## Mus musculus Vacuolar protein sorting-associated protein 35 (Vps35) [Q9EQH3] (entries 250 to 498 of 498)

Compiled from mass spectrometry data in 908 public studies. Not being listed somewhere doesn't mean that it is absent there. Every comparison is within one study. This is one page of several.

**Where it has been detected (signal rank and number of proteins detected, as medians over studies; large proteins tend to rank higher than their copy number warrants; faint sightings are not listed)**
small cell lung cancer cells	no. 920 of 5700 (1 study)
pancreatic epithelial cells	no. 890 of 5400 (1 study)
metaphase II oocytes	no. 490 of 1600 (1 study)
synovial fluid	no. 540 of 2000 (1 study)
dorsal root ganglion macrophages	no. 530 of 1900 (1 study)
pancreatic islets	no. 920 of 5500 (7 studies, 400 to 1100)
flexor digitorum brevis muscle	no. 510 of 1700 (1 study)
cecum	no. 810 of 4200 (1 study)
morula	no. 620 of 2400 (4 studies, 450 to 890)
kidney (Mus musculus with Mouse kidney parvovirus)	no. 570 of 2100 (1 study)
EpH4 cells	no. 540 of 1800 (1 study)
C2C12 myotubes	no. 770 of 3700 (4 studies, 480 to 1400)
cardiomyocytes	no. 500 of 1600 (4 studies, 380 to 700)
circle of Willis	no. 800 of 4000 (1 study)
femur	no. 1000 of 6200 (1 study)
CT26 cells	no. 590 of 2100 (1 study)
hippocampal CA pyramidal cell layer	no. 790 of 3800 (1 study)
muscle stem cells	no. 990 of 5900 (2 studies, 700 to 1300)
colon epithelium (Mus musculus with Citrobacter rodentium)	no. 1000 of 6300 (1 study)
primary myoblasts	no. 920 of 5000 (2 studies, 780 to 1100)
triceps brachii muscle	no. 580 of 2000 (1 study)
muscle-tendon junction	no. 760 of 3400 (1 study)
extensor digitorum longus muscle	no. 760 of 3400 (2 studies, 560 to 950)
hematopoietic stem cells	no. 510 of 1500 (3 studies, 500 to 1200)
liver	no. 890 of 4600 (92 studies, middle half 700 to 1100)
astrocytes	no. 1100 of 6800 (2 studies, 1000 to 1100)
middle cerebral artery	no. 430 of 1100 (1 study)
hematopoietic progenitor cells	no. 1100 of 6600 (1 study)
retinal progenitor cells	no. 920 of 4700 (1 study)
liver-recruited macrophages	no. 920 of 4600 (1 study)
motor cortex	no. 610 of 2100 (1 study)
oocytes and preimplantation embryos	no. 690 of 2600 (1 study)
pelvis	no. 1100 of 6100 (1 study)
colon epithelial cells	no. 940 of 4700 (5 studies, 280 to 1300)
soleus muscle	no. 900 of 4200 (7 studies, 510 to 1100)
cardiac endothelial cells	no. 640 of 2100 (1 study)
spinal cord neural stem cells	no. 1000 of 5400 (1 study)
hepatocytes	no. 880 of 3900 (5 studies, 570 to 2200)
embryonic cerebral cortex	no. 1100 of 6200 (2 studies, 890 to 1300)
abscess interface (Mus musculus with Staphylococcus aureus)	no. 660 of 2200 (1 study)
Th2 cells	no. 1200 of 7200 (2 studies, 960 to 1400)
skin	no. 730 of 2600 (4 studies, 440 to 820)
MIN6 cells	no. 1100 of 5600 (2 studies, 460 to 1700)
small mesenteric artery	no. 480 of 1100 (1 study)
dentate gyrus granule cell layer	no. 900 of 3700 (1 study)
periodontal ligament	no. 330 of 500 (1 study)
aortic root	no. 730 of 2400 (1 study)
lineage-negative bone marrow cells	no. 950 of 4000 (1 study)
urine	no. 360 of 580 (1 study)
lung tumor-derived cells	no. 640 of 1800 (1 study)
saliva	no. 800 of 2700 (1 study)
aortic arch	no. 680 of 1900 (2 studies, 380 to 970)
marginal zone B cells	no. 1100 of 4900 (1 study)
splenic marginal zone B cells	no. 1100 of 4900 (1 study)
kidney abscess (Mus musculus with Staphylococcus aureus)	no. 740 of 2100 (1 study)
type II pneumocytes	no. 660 of 1600 (1 study)
tendon	no. 900 of 3000 (2 studies, 680 to 1100)
intestine	no. 1300 of 6000 (4 studies, 790 to 1600)
mast cells	no. 1400 of 6600 (1 study)
lacrimal gland	no. 650 of 1500 (1 study)
splenic CD4+ T cells	no. 700 of 1700 (1 study)
Pfa1 embryonic fibroblasts	no. 740 of 1900 (1 study)
C2C12 myoblasts	no. 710 of 1700 (1 study)
Paneth cells	no. 1200 of 4600 (1 study)
skeletal muscle	no. 990 of 3300 (15 studies, middle half 770 to 1200)
activated T cells	no. 830 of 2300 (1 study)
tibialis anterior muscle	no. 780 of 2000 (3 studies, 710 to 970)
Paneth cells (Mus musculus with Salmonella enterica)	no. 1200 of 4600 (1 study)
cerebral microvessels	no. 860 of 2300 (1 study)
pre-B cells	no. 980 of 3000 (2 studies, 920 to 1000)
superior mesenteric artery	no. 890 of 2400 (1 study)
quadriceps muscle	no. 1000 of 3100 (3 studies, 720 to 1200)
prostate	no. 1000 of 3100 (2 studies)
gastrocnemius muscle	no. 1000 of 3100 (6 studies, 710 to 1300)
Y1 cells	no. 1100 of 3400 (1 study)
intestinal villus	no. 600 of 1000 (1 study)
primary hepatocytes	no. 1300 of 4900 (2 studies, 830 to 1800)
intestinal smooth muscle	no. 610 of 960 (1 study)
pulmonary artery smooth muscle cells	no. 920 of 2200 (1 study)
fetal liver HSPCs	no. 1200 of 3800 (1 study)
cerebrospinal fluid	no. 960 of 2400 (2 studies, 760 to 1200)
spermatogonia	no. 1600 of 5900 (2 studies, 1200 to 2000)
mammary tumor cells	no. 1100 of 2800 (2 studies, 510 to 1600)
skeletal muscle fibers	no. 840 of 1700 (2 studies, 740 to 940)
reticulocytes	no. 920 of 2000 (1 study)
sperm	no. 1400 of 4600 (2 studies, 1100 to 1700)
Th17 cells	no. 1400 of 4600 (2 studies, 780 to 2000)
RIL-175 cells	no. 920 of 1900 (1 study)
small intestine epithelium	no. 1400 of 4200 (2 studies, 1200 to 1600)
Hepa 1-6 cells	no. 1700 of 6100 (2 studies, 1000 to 2400)
hepatoma cells	no. 2100 of 8600 (1 study)
blood plasma	no. 930 of 1700 (2 studies, 570 to 1300)
pancreatic cancer organoids	no. 1600 of 5100 (1 study)
intestinal epithelial cells	no. 1900 of 7300 (1 study)
rectus femoris muscle	no. 1200 of 2700 (1 study)
cecal submucosal edema	no. 1100 of 2100 (1 study)
colonic mucus	no. 940 of 1500 (1 study)
Purkinje cells	no. 1300 of 2600 (1 study)
colon absorptive progenitor cells	no. 1100 of 1600 (1 study)
Hoxb8-FL cells	no. 1800 of 2600 (1 study)
mammary xenograft tumor (Homo sapiens with Mus musculus)	no. 4400 of 8100 (1 study)

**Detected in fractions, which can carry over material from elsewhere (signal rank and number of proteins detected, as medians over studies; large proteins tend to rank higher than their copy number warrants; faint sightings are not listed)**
retina, membranes	no. 100 of 4200 (1 study)
dermal microvascular endothelial cells, extracellular vesicles	no. 140 of 3300 (1 study)
brain, synaptic vesicles	no. 160 of 3100 (1 study)
primary myoblasts, cytoplasm	no. 180 of 3800 (1 study)
embryonic fibroblasts, membranes	no. 220 of 3700 (1 study)
bone marrow neutrophils, neutrophil extracellular traps	no. 250 of 4600 (1 study)
C2C12 cells, cytoplasm	no. 370 of 6900 (1 study)
pancreatic cancer cells, culture medium	no. 240 of 2800 (1 study)
cortical neuron neurites, neurites	no. 310 of 4500 (1 study)
bone marrow neutrophils, neutrophil extracellular traps (Mus musculus with SFTS virus)	no. 310 of 4200 (1 study)
bone marrow-derived macrophages, phagosomes	no. 220 of 2100 (1 study)
small intestinal epithelial cells, cytosol	no. 340 of 4900 (1 study)
astrocytes, culture medium	no. 290 of 3400 (1 study)
hippocampus, FACS-sorted mossy fiber synaptosomes	no. 250 of 2400 (1 study)
bone marrow-derived dendritic cells, phagosomes	no. 240 of 2300 (1 study)
hepatic stellate cells, cytosol	no. 300 of 3100 (1 study)
mesothelial cells, membranes	no. 420 of 6000 (1 study)
striatum synaptosomes, synaptosomes	no. 290 of 2500 (1 study)
bone marrow-derived macrophages, culture medium	no. 200 of 1200 (1 study)
B16-F1 cells, extracellular vesicles	no. 220 of 1500 (1 study)
SCLC cells, extracellular vesicles	no. 280 of 2300 (1 study)
bone marrow, cytoplasm	no. 500 of 7300 (1 study)
cortical neuron soma, soma	no. 440 of 5800 (1 study)
hippocampus, cytosol	no. 520 of 7800 (1 study)
MH-S cells, extracellular vesicles	no. 390 of 4300 (1 study)
brain microvessels, microvascular fragments	no. 580 of 9100 (1 study)
cerebral cortex, synaptoneurosomes	no. 460 of 5500 (2 studies, 440 to 490)
gonadal white adipocytes, culture medium	no. 530 of 6900 (1 study)
TKE2 cells, extracellular vesicles	no. 220 of 1200 (1 study)
GT1-7 cells, light organelle pellet	no. 380 of 3500 (1 study)
cerebral cortex, synaptosomes	no. 520 of 6400 (2 studies, 470 to 570)
cortical neurons, membranes	no. 300 of 1900 (1 study)
pancreas, extracellular matrix-enriched fraction	no. 240 of 1200 (1 study)
gastrocnemius muscle, soluble fraction	no. 450 of 4300 (1 study)
hippocampus, P2 membrane fraction	no. 370 of 2900 (1 study)
brain, synaptosomes	no. 300 of 1800 (1 study)
hippocampus, synaptosomes	no. 440 of 3900 (6 studies, 120 to 700)
bone marrow-derived macrophages, extracellular vesicles	no. 200 of 830 (1 study)
9091 pancreatic cancer cells, culture medium	no. 380 of 2700 (1 study)
cerebral cortex, cytosol	no. 680 of 8200 (1 study)
striatum, synaptosomes	no. 660 of 7800 (1 study)
brain, synaptoneurosomes	no. 500 of 4300 (1 study)
pancreas, soluble fraction	no. 480 of 4000 (1 study)
GT1-7 cells, mitochondria	no. 470 of 3400 (1 study)
J774 macrophages, light membranes	no. 440 of 3100 (1 study)
heart left ventricle, soluble fraction	no. 500 of 3800 (1 study)
urinary bladder, integral membranes	no. 350 of 1800 (1 study)
iKras PDAC cells, OOPS organic phase	no. 410 of 2600 (1 study)
inferior colliculus, synaptosome-enriched P2 fraction	no. 560 of 4700 (1 study)
cerebellar neurons, axons	no. 270 of 1100 (1 study)
brain endothelial cells, culture medium	no. 370 of 2000 (1 study)
cortical neurons, axons	no. 280 of 1100 (1 study)
lung, nuclear extract	no. 720 of 7400 (1 study)
frontal cortex, synaptosomes	no. 460 of 3000 (1 study)
brain, membranes	no. 530 of 3900 (3 studies, 450 to 550)
synaptosomes	no. 410 of 2300 (2 studies, 390 to 430)
liver, cytoplasm	no. 700 of 6600 (1 study)
cortical cultures, culture medium	no. 430 of 2500 (1 study)
mesothelial cells, cytosol	no. 560 of 4200 (1 study)
E0771 LM2 cells, plasma membrane	no. 500 of 3300 (1 study)
B16-F1R2 cells, extracellular vesicles	no. 340 of 1500 (1 study)
small intestinal epithelial cells, membranes	no. 700 of 6400 (1 study)
embryonic stem cells, cytosol	no. 510 of 3300 (1 study)
cortical cultures, culture medium (Mus musculus with Human alphaherpesvirus 1)	no. 470 of 2600 (1 study)
4T1 cells, extracellular vesicles	no. 310 of 1100 (1 study)
B16-F10 cells, extracellular vesicles	no. 370 of 1500 (1 study)
brain, mitochondria	no. 470 of 2400 (3 studies, 420 to 510)
brain endothelial cells, extracellular vesicles	no. 690 of 4900 (1 study)
hepatocytes, culture medium	no. 370 of 1400 (1 study)
reprogrammed hepatocytes, culture medium	no. 410 of 1700 (1 study)
MC3T3-E1 cells, matrix vesicles	no. 410 of 1600 (1 study)
T-cell blasts, exosomes	no. 590 of 3500 (1 study)
brain, extracellular vesicles	no. 470 of 2100 (3 studies, 190 to 830)
embryonic stem cells, nuclear extract	no. 530 of 2700 (1 study)
lung, integral membranes	no. 480 of 2200 (1 study)
T-cell blasts, T-cell immunological synaptosomes	no. 600 of 3300 (1 study)
cancer-associated fibroblasts, culture medium	no. 620 of 3400 (1 study)
stem cells, chromatin	no. 700 of 4300 (1 study)
forebrain, integral membranes	no. 470 of 1900 (1 study)
striatum, synaptic membranes	no. 530 of 2400 (1 study)
bone marrow, membranes	no. 1000 of 8500 (1 study)
heart, membranes	no. 790 of 4900 (1 study)
hippocampus, soluble fraction	no. 440 of 1500 (1 study)
hepatic stellate cells, membranes	no. 720 of 3900 (1 study)
liver, post-nuclear supernatant	no. 710 of 3800 (1 study)
skeletal muscle, soluble fraction	no. 660 of 3100 (1 study)
8661 pancreatic cancer cells, culture medium	no. 630 of 2600 (1 study)
embryonic stem cells, nucleus	no. 900 of 5400 (2 studies, 470 to 1300)
spinal cord, insoluble fraction	no. 770 of 3800 (1 study)
brain and spinal cord, myelin	no. 830 of 4400 (1 study)
RAW264.7 cells, phagosomes	no. 670 of 2800 (1 study)
kidney, nuclear extract	no. 1100 of 7200 (1 study)
lung, extracellular vesicles	no. 700 of 2600 (1 study)
iKras PDAC cells, RNA-bound proteins (OOPS interface)	no. 710 of 2600 (1 study)
cerebellum, synaptic membranes	no. 770 of 3000 (1 study)
liver, nuclear extract	no. 1200 of 6500 (1 study)
tail tendon, soluble fraction	no. 740 of 2600 (1 study)
intestinal organoids, mitochondria	no. 780 of 2700 (1 study)
brown adipose tissue, mitochondria	no. 1000 of 4300 (1 study)
pluripotent stem cells, chromatin	no. 1300 of 5600 (1 study)
epiblast stem cells, chromatin	no. 1100 of 4000 (1 study)
C2C12 cells, nucleus	no. 1600 of 5800 (1 study)

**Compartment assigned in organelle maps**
plasma membrane (UniProt gives cytoplasm and membrane)	cortical neurons

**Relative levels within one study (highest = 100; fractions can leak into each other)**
left atrium 100, right atrium 89, right ventricle 48, left ventricle 32
spleen 100, thymus 79, lung 44, kidney 44
cultured microglia 100, BV-2 cells 61, microglia 38
brain 100, heart 99, gonadal adipose tissue 78, subcutaneous white adipose tissue 68, down to small intestine 30
fractions of neural stem cells: cytosol 100, whole 56, nucleus 19
fractions of 4T1 cells: large extracellular vesicles 100, blebbisomes 73, 2800 g pellet 67, small extracellular vesicles 58, down to motile vesicles 17

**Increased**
neutrophils differentiated from mouse Hoxb8 cells for 4 days vs mouse Hoxb8 cell-derived progenitors, before differentiation; day 4 neutrophils vs day 0 progenitors, control cells: 1.9× (n=3)
liver of adult C57BL/6 mice; NRF1 knockout vs control: 2.4× (n=12)
neural stem cells differentiated in culture from mouse E14 embryonic stem cells; Mettl9 knockout vs wild type: 1.6× (n=3)
phagosomes isolated from RAW264.7 mouse macrophages; IFN-γ activation vs resting: 2.6× (n=3)

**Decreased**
blastocysts from C57BL/6J female x PWK/PhJ male mice, cultured in vitro from 8-cell embryos vs full-grown oocytes of C57BL/6J female mice; blastocyst vs full-grown oocyte: 1.8× (n=2)
cochleae of male BALB/c mice vs cochleae of adult male BALB/c mice; neonatal vs normal-hearing adult: 1.8× (n=3)
EpCAM+ colonic epithelial cells sorted from distal colon of C57BL/6 mice; wild-type C. rodentium-attached cells (6 dpi) vs uninfected: 1.7× (n=3)
EpCAM+ colonic epithelial cells sorted from distal colon of C57BL/6 mice; CRM12 C. rodentium-attached cells (6 dpi) vs uninfected: 1.9× (n=3)
mouse embryonic fibroblasts and early iPSC colonies during reprogramming with Yamanaka factors; CYLD-deficient vs wild-type, day 4 of reprogramming: 1.6× (n=3)
conditioned Opti-MEM medium (secretome) of doxycycline-induced Cas9 mouse embryonic fibroblasts; Dmxl1 and Dmxl2 double knockout vs control sgRNA: 1.6× (n=5)
epiblast-like cells differentiated for 48 h from mouse J1 embryonic stem cells vs naive mouse J1 embryonic stem cells cultured in 2i/LIF; epiblast-like cells (48 h differentiation) vs naive embryonic stem cells, both wild type: 1.7× (n=3)
hippocampus of adult male C57BL/6N mice; pilocarpine (4 h) vs sham: 1.8× (n=4)
intestinal epithelial cells isolated from the colon of mice; wild-type Citrobacter rodentium infection vs uninfected: 1.5× (n=2)
mitochondria isolated from liver of adult C3H/HeJ mice; DEN-induced tumor vs saline-treated liver: 2.3× (n=8)

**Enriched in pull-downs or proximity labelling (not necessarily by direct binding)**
streptavidin pull-downs of biotinylated proteins from BV-2 mouse microglia expressing TurboID alone vs streptavidin pull-downs of biotinylated proteins from untransduced BV-2 mouse microglia; TurboID-expressing cells vs untransduced cells, both with biotin and PBS: 7.9× (n=3)
anti-KLF5 and control IgG immunoprecipitations from mouse E14 embryonic stem cells; KLF5 antibody pull-down vs IgG control: quantified only in ESC KLF5 (n=3)
anti-GFP pull-downs from mouse MIN6 cells expressing GFP-liprin-α1 vs anti-GFP pull-downs from mouse MIN6 cells expressing GFP; GFP-liprin-α1 pull-down vs GFP alone, basal glucose: quantified only in Liprin basal (n=3)
anti-HA lysosome immunoprecipitates from mouse Neuro-2a neuroblastoma cells; TMEM192-3xHA anti-HA LysoIP vs untagged background, cells without human APOE: 10× (n=3)
pull-downs with biotinylated peptides from sciatic nerve axoplasm of mice; R3 peptide pull-down vs A3 control peptide pull-down: 14× (n=3)

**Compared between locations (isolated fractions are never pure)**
extracellular vesicles from mouse 4T1 breast cancer cells; MoVes vs small EVs: 2.9× lower (n=3)
extracellular vesicles from mouse 4T1 breast cancer cells; MoVes vs large EVs: 6.2× lower (n=3)
Mus musculus; brain capillary fraction vs whole brain lysate: 4.4× lower (n=4)
Mus musculus; GFP-positive interneurons vs GFP-negative cells, both from sham mice: 1.6× lower (n=6)
Mus musculus; cTECs vs mTECs: 1.4× higher (n=3)
Mus musculus; kidney vs brain: 1.5× lower (n=2)
Mus musculus; kidney vs brain: 1.4× lower (n=2)
heart tissue of mice; left atrium vs left ventricle: 3.2× higher (n=3)
Mus musculus; liver vs brain: 1.3× lower (n=2)
Mus musculus; liver vs brain: 1.5× lower (n=2)
Mus musculus membranes; lung vs liver: 4.4× higher (n=3)
mouse neural stem cells; nucleus vs whole cell input: 2.8× lower (n=4)
mouse neural stem cells; nucleus vs cytosol: 5.1× lower (n=4)
Mus musculus; sorted mast cells vs total peritoneal exudate cells: 1.9× higher (n=6)
heart tissue of mice; right atrium vs right ventricle: 1.6× higher (n=3)
Mus musculus T-cell blasts; exosomes vs parental cell lysate: 3× lower (n=3)

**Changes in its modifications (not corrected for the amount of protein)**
S203 phosphorylation (Q9EQH3): mouse 3T3-L1 adipocytes differentiated in culture; dexamethasone vs untreated, both insulin-stimulated: 6.1× higher (n=4)
S203 phosphorylation (Q9EQH3): mouse 3T3-L1 adipocytes differentiated in culture; dexamethasone vs untreated, both unstimulated: 7.6× higher (n=4)
S7 phosphorylation (Q9EQH3): Erk1-knockout, Erk2-null mouse embryonic stem cells expressing analogue-sensitive Erk2 Q103A and inducible cRAF-ErT2; 1-NM-PP1 vs DMSO pretreatment, both with 4OHT induction: 2.7× lower (n=3)
S7 phosphorylation (UID55687): mouse IB10 embryonic stem cells; 1 Gy X-rays vs unirradiated, 4 h after irradiation: 1.5× lower (n=6)